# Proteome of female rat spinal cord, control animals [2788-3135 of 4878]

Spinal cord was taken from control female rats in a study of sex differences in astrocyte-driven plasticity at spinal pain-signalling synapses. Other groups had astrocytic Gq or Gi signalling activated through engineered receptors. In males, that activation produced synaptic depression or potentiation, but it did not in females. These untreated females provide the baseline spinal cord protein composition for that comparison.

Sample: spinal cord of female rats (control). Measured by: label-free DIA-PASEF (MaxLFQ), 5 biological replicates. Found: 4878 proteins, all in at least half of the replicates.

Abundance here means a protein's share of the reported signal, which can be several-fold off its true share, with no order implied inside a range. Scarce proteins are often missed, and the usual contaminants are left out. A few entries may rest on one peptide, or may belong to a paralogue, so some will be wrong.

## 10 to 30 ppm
• Aars2 [D3ZX08]
• Abcb6 [O70595]
• Abcc1 [Q8CG09]
• Abcf3 [Q66H39]
• Ace2 [Q5EGZ1]
• Acsl5 [O88813]
• Adcy3 [P21932]
• Adcyap1r1 [P32215]
• Adi1 [Q562C9]
• Adra2a [P22909]
• Afg1l [Q32PX9]
• Ahsg [P24090]
• Aldh1a3/Aldh1a7 [Q8K4D8]
• Amigo1 [Q80ZD7]
• Ankrd46 [Q76K24]
• Apba2 [O35431]
• Arg2 [O08701]
• Arhgap27 [Q6TLK4]
• Arhgef1 [Q9Z1I6]
• Arhgef11 [Q9ES67]
• Arln [Q498U0]
• Armcx1 [Q5U310]
• Arnt2 [Q78E60]
• Asic1 [P55926]
• Asphd2 [Q5HZW3]
• Atg101 [Q6AY69]
• Atg5 [Q3MQ06]
• Atox1 [Q9WUC4]
• B4galnt1 [Q10468]
• Babam1 [Q5XIJ6]
• Bbs2 [Q99MH9]
• Bmerb1 [Q5FVJ5]
• Brinp1 [Q925T8]
• C9orf72 [Q66HC3]
• Ca3 [P14141]
• Ca5b [Q66HG6]
• Calca
• Calcoco1 [Q66HR5]
• Capn11 [Q4V8Q1]
• Cavin2 [Q66H98]
• Ccdc127 [Q6PEB9]
• Ccdc91 [Q6AY97]
• Cd99l2 [Q8R1R5]
• Cdh8 [O54800]
• Cdk5rap3 [Q9JLH7]
• Cdk9 [Q641Z4]
• Celsr2 [Q9QYP2]
• Ces1c [P10959]
• Cfap36 [Q4V8E4]
• Cfap418 [Q6AY71]
• Chat [P32738]
• Chm [P37727]
• Chn1 [P30337]
• Clcc1 [Q9WU61]
• Clstn1 [Q6Q0N0]
• Clstn3 [Q8R553]
• Clvs2 [A6JUQ6]
• Cnksr2 [Q9Z1T4]
• Cnnm4 [P0C588]
• Cntn6 [P97528]
• Cog7 [Q3T1G7]
• Crp [P48199]
• Cryab [P23928]
• Csnk1g2/Csnk1g3 [Q62762]
• Csrp2 [Q62908]
• Ctnnbl1 [Q4V8K2]
• Cul7 [D3ZEF4]
• Cxadr [Q9R066]
• Cygb [Q921A4]
• Cyp2d1/Cyp2d10/Cyp2d26/… [P10633]
• Cyp4x1 [Q8K4D6]
• Cyp7b1 [Q63688]
• Cyth2 [P63035]
• Dagla [Q5YLM1]
• Dapk3 [O88764]
• Dcaf11 [Q5M9G8]
• Dcaf8 [Q5U2M6]
• Dcxr [Q920P0]
• Dgat1 [Q9ERM3]
• Dgkb [P49621]
• Dhx36 [D4A2Z8]
• Dlgap2 [P97837]
• Dmac2l [Q5XIM4]
• Dnajc2 [Q7TQ20]
• Dnajc27 [Q6IML7]
• Dnph1 [O35820]
• Dpcd [Q6AYM4]
• Dr1 [Q5XI68]
• Drap1 [A0JPP1]
• Dsp [F1LMV6]
• Dynlt1 [Q9Z336]
• Ece1 [P42893]
• Ednrb [P21451]
• Egln1 [P59722]
• Eif2b1 [Q64270]
• Eif2b2 [Q62818]
• Elac2 [Q8CGS5]
• Elovl5 [Q920L7]
• Entpd5 [Q6P6S9]
• Epha6/Epha7/Ephb1 [P54758]
• Ephx2 [P80299]
• Exosc9 [Q4QR75]
• Fads1 [Q920R3]
• Fat3 [Q8R508]
• Fcho2 [D3ZYR1]
• Fdx1 [P24483]
• Fer [P09760]
• Ferry3 [D4A770]
• Fgfr1 [Q04589]
• Fn1 [P04937]
• Fto [Q2A121]
• Fxyd7 [P59649]
• Fyttd1 [Q7TQ84]
• Gabra2 [P23576]
• Gabra5 [P19969]
• Gabrb2 [P63138]
• Galk2 [Q5XIG6]
• Galns [Q32KJ6]
• Gba2 [Q5M868]
• Gchfr [P70552]
• Gfer [Q63042]
• Gfm2 [Q5BJP6]
• Ggps1 [Q6F596]
• Golph3 [Q9ERE4]
• Gpam [P97564]
• Grik1/Grik2/Grik3 [P22756]
• Grik2 [P42260]
• Grin2b [Q00960]
• Grin3a [Q9R1M7]
• Grk5 [Q62833]
• Grm4 [P31423]
• Gucy1a1 [P19686]
• Gulp1 [Q5PQS4]
• Hax1 [Q7TSE9]
• Hmgn5 [B4F777]
• Hoxa5/Hoxa7/Hoxb7/… [P52949]
• Hpx [P20059]
• Hrh1 [P31390]
• Hspb8 [Q9EPX0]
• Htra4 [D3ZKF5]
• Ica1 [Q63054]
• Igsf11 [Q5U2P2]
• Ik [Q66HG8]
• Ilkap [Q9Z1Z6]
• Ip6k1 [Q9ESM0]
• Itga7 [Q63258]
• Jak2 [Q62689]
• Kank2 [D3ZD05]
• Kcna6 [P17659]
• Kcnb2 [Q63099]
• Kidins220 [Q9EQG6]
• Lactb2 [Q561R9]
• Lcmt2 [Q5XIA3]
• Lhfpl6 [Q5BJS2]
• Lima1 [F1LR10]
• Lpp [Q5XI07]
• Lrrtm2 [D4A7P2]
• Magee1 [A1A5P9]
• Map2k7 [Q4KSH7]
• Mapkap1 [Q6AYF1]
• Mboat2 [Q3T1J2]
• Mdm1 [Q5PQN4]
• Mecr [Q9Z311]
• Med23 [Q5EB59]
• Megf8 [Q9QYP0]
• Mertk [P57097]
• Mettl26 [Q497C3]
• Mgat2 [Q09326]
• Mgrn1 [Q5XIQ4]
• Mical1 [D3ZBP4]
• Micall1 [D3ZQL6]
• Micos10 [B2RYW8]
• Mief1 [Q5XIS8]
• Mindy1 [Q5BJQ2]
• Mlst8 [Q9Z2K5]
• Mospd1 [Q5RJS6]
• Mpdz [O55164]
• Mpp7 [Q5U2Y3]
• Mrpl14 [Q7M0E7]
• Mrpl23 [Q63750]
• Mrpl3 [P18665]
• Mrpl42 [P0C2B9]
• Mrrf [Q5RKI9]
• Mtr [Q9Z2Q4]
• Mtrf1l [Q4V7E5]
• Mug1/Mug2 [Q03626]
• Nacc1 [O35260]
• Napepld [Q769K2]
• Nat8/Nat8b/Nat8f1/… [Q9QXT3]
• Ncoa2 [Q9WUI9]
• Ndufaf6 [D3ZN43]
• Ninj2 [Q9JHE8]
• Nme7 [Q9QXL7]
• Noct [Q9ET55]
• Notch2 [Q9QW30]
• Nptx2 [P97738]
• Nr2c2 [P55094]
• Nrxn2
• Nsg1 [P02683]
• Nt5c3b [Q6AYP7]
• Nt5dc2 [Q6Q0N3]
• Nubp2 [Q68FS1]
• Nucb2 [Q9JI85]
• Nudt4 [Q99MY2]
• Nup35 [Q68FY1]
• Nup58 [P70581]
• Olfm2 [Q568Y7]
• Ophn1 [P0CAX5]
• Oprm1 [P33535]
• P4ha1 [P54001]
• Pals1 [B4F7E7]
• Parl [Q3B8P0]
• Patj [F1MAD2]
• Pcna [P04961]
• Pcyt1b [Q9QZC4]
• Pdcl [Q63737]
• Pdcl3 [Q4KLJ8]
• Pde10a [Q9QYJ6]
• Pde11a [Q8VID6]
• Pdzrn3 [P68907]
• Pelp1 [Q56B11]
• Pex11a [O70597]
• Pex3 [Q9JJK4]
• Pex6 [P54777]
• Pfkfb2 [Q9JJH5]
• Phactr2 [P62025]
• Phactr3 [Q6RFY2]
• Pigs [Q5XI31]
• Pik3ca [A0A0G2K344]
• Plppr1 [Q6WAY2]
• Poglut3 [Q566E5]
• Pom121 [P52591]
• Ppat [P35433]
• Ppm1k [A6K136]
• Prkaa2 [Q09137]
• Prkci [F1M7Y5]
• Prrt1 [Q6MG82]
• Ptbp3 [Q9Z118]
• Pth2 [P0C172]
• Ptpn1 [P20417]
• Pxk [Q4FZZ1]
• Qrsl1 [Q5FWT5]
• Qtrt1 [Q4QR99]
• Rab27a [P23640]
• Rab34 [Q5U1Y1]
• Rab9a [Q99P75]
• Ralbp1 [Q62796]
• Rasgrp2 [P0C643]
• Rbm22 [Q4V7D7]
• Rbm3 [Q925G0]
• Rgs10 [P49806]
• Ric8a [Q80ZG1]
• Rims3 [Q9JIR3]
• Rit2 [Q5BJQ5]
• Rps6kb1 [P67999]
• Rraga [Q63486]
• Rsrc2 [Q5PQR4]
• RT1-Bb [P29826]
• Rundc3b [Q3B7K9]
• Rusf1 [Q499P8]
• Rwdd4 [Q569B7]
• Ryr1/Ryr2 [F1LMY4]
• Sart1 [Q5XIW8]
• Sc5d [Q9EQS5]
• Sclt1 [Q8CJ99]
• Scn1b [Q00954]
• Scpep1 [Q920A6]
• Scrg1 [Q9Z0K6]
• Sdsl [A0A6N3IN21]
• Selenof [Q923V8]
• Senp7 [D3ZF42]
• Septin10 [Q5PQK1]
• Septin12 [Q4V8G5]
• Serpina3k/Serpina3l [P05545]
• Sf3b4 [Q6AYL5]
• Sgtb [Q80W98]
• Sh2b2 [Q9Z200]
• Shank3 [Q9JLU4]
• Shoc2 [Q6AYI5]
• Shtn1 [A0MZ67]
• Slc20a1 [Q9JJP0]
• Slc22a4 [Q9R141]
• Slc25a19 [Q6AYL0]
• Slc25a29 [Q5HZE0]
• Slc25a40 [Q498U3]
• Slc35e1 [P0C6B1]
• Slc4a2 [P23347]
• Slc4a3 [P23348]
• Slc4a7 [Q9R1N3]
• Slc6a4 [P31652]
• Slc7a1 [P30823]
• Smad4 [O70437]
• Smarce1 [Q56A18]
• Smpd2 [Q9ET64]
• Smyd2 [Q7M6Z3]
• Snrpc [D3ZCL3]
• Sphkap [P0C6C0]
• Spon1 [P35446]
• Sptlc1 [D4A2H2]
• Steap3 [Q5RKL5]
• Stk11 [D4AE59]
• Stk3 [O54748]
• Sumo3 [Q5XIF4]
• Synpo [Q9Z327]
• Synrg [Q9JKC9]
• Syt10/Syt3/Syt6/… [O08625]
• Syt13 [Q925B5]
• Tax1bp1 [Q66HA4]
• Tbl3 [Q5U2W5]
• Thyn1 [Q6P3E0]
• Tle3 [Q9JIT3]
• Tmem120a [Q5HZE2]
• Tmem126b [B2RZD2]
• Tmem254 [Q5U220]
• Tmem38a [A6ZIQ8]
• Tmem97 [Q5U3Y7]
• Tmod1 [P70567]
• Tnni2 [P27768]
• Tpbg [Q5PQV5]
• Tph2 [Q8CGU9]
• Tprn [Q5XHX2]
• Trarg1 [Q2MHH0]
• Trip12 [F1LP64]
• Ttc39c [Q0VGK2]
• Ttc5 [Q5BK48]
• Ttgn1 [P19814]
• Ubac1 [Q5XIR9]
• Ube2i [P63281]
• Ubl4a [B2GV38]
• Ufm1 [Q5BJP3]
• Ulk3 [D3ZHP7]
• Usp10 [Q3KR59]
• Usp11 [Q5D006]
• Usp19 [Q6J1Y9]
• Vldlr [P98166]
• Washc1 [B2RYF7]
• Wdr45 [Q5U2Y0]
• Wdr6 [Q5XFW6]
• Wdr81 [D4A929]
• Wls [Q6P689]
• Wrnip1 [Q8CG07]
• Xiap [Q9R0I6]
• Yif1b [Q6PEC3]
• Yipf5 [Q5XID0]
• Ythdc1 [Q9QY02]
• Zc3h18 [Q6TQE1]
• Znf18/Znf22/Znf354c [Q642B9]
• Zranb2 [O35986]